**RPN12A – 26S proteasome non-ATPase regulatory subunit 8 homolog A, Arabidopsis thaliana**

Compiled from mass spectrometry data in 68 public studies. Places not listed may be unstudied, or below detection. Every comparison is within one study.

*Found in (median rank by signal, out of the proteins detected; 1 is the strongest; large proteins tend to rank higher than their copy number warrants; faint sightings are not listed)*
  cultured cells [no. 560 of 3500 (3 studies, 520 to 680)]
  cell suspension culture [no. 680 of 4800 (1 study)]
  whole plant [no. 780 of 4600 (5 studies, 560 to 1400)]
  root [no. 830 of 4800 (7 studies, 330 to 1500)]
  embryo [no. 540 of 1900 (1 study)]
  mature pollen [no. 830 of 3700 (1 study)]
  seedling [no. 970 of 4000 (19 studies, middle half 740 to 1100)]
  seed [no. 590 of 1400 (3 studies, 410 to 1100)]
  leaf trichomes [no. 500 of 940 (1 study)]
  leaf epidermis [no. 1000 of 3700 (1 study)]
  leaf epidermis (Arabidopsis thaliana with Fusarium graminearum) [no. 1000 of 3600 (1 study)]
  leaf [no. 920 of 2600 (14 studies, middle half 770 to 1300)]
  shoot [no. 1400 of 4400 (5 studies, 860 to 2000)]
  dry seed [no. 1100 of 2800 (1 study)]
  rosette [no. 1300 of 3800 (3 studies, 990 to 1500)]
  seedling (Arabidopsis thaliana with Actinacidiphila bryophytorum) [no. 1000 of 2400 (1 study)]
  seedling (Arabidopsis thaliana with Actinacidiphila cocklensis) [no. 1100 of 2400 (1 study)]

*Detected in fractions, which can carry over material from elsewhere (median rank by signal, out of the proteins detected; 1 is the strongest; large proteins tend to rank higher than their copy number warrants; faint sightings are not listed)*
  cultured cells, clathrin-coated vesicles [no. 140 of 3400 (1 study)]
  cell suspension culture, soluble fraction [no. 240 of 6000 (1 study)]
  hypocotyl, membranes [no. 210 of 910 (1 study)]
  seed, monosomes [no. 730 of 6300 (1 study)]
  seed, polysomes [no. 1000 of 5300 (1 study)]
  hypocotyl, cytosol [no. 770 of 2900 (1 study)]

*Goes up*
  nitrogen starvation vs control with nitrogen, in atg7 knockout [Arabidopsis thaliana plants]: 1.5-fold (n=4)

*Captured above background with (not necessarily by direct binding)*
  FLAG-tagged wild-type HSP70-1 pull-down vs untagged control [anti-FLAG pull-downs from roots of Arabidopsis thaliana fei1fei2 seedlings]: 2.8-fold (n=6)
  PAG1 pull-down vs untagged Col-0 control, both without ATP [affinity purifications from Arabidopsis thaliana seedlings]: 20-fold (n=3)
  RPT4a pull-down vs untagged Col-0 control, both without ATP [affinity purifications from Arabidopsis thaliana seedlings]: 100-fold (n=3)
  RPT4b pull-down vs untagged Col-0 control, both without ATP [affinity purifications from Arabidopsis thaliana seedlings]: 62-fold (n=3)
  PAG1 pull-down vs untagged Col-0 control, both with ATP [affinity purifications from Arabidopsis thaliana seedlings]: 29-fold (n=3)
  RPT4a pull-down vs untagged Col-0 control, both with ATP [affinity purifications from Arabidopsis thaliana seedlings]: 110-fold (n=3)
  3HA-FBW2 pull-down vs Col-0 control [anti-HA immunoprecipitates from Arabidopsis thaliana seedlings]: quantified only in FBW2 bait (n=4)
  3HA-FBW2 pull-down in ago1-27 mutant vs Col-0 control [anti-HA immunoprecipitates from Arabidopsis thaliana seedlings]: quantified only in FBW2 in ago1-27 (n=4)
  GFP-FREE1 pull-down vs GFP alone [anti-GFP pull-downs from Arabidopsis thaliana seedlings]: quantified only in GFP-FREE1 (n=3)
  AP-3β-GFP pull-down vs GFP alone [anti-GFP pull-downs from 7-day-old Arabidopsis thaliana seedlings expressing AP-3β-GFP vs anti-GFP pull-downs from 7-day-old Arabidopsis thaliana seedlings expressing GFP]: quantified only in AP-3β-GFP (n=2)
  SWP73B-YFP pull-down vs YFP-only control [anti-GFP pull-downs from three-week-old Arabidopsis thaliana plants]: 2.1-fold (n=6)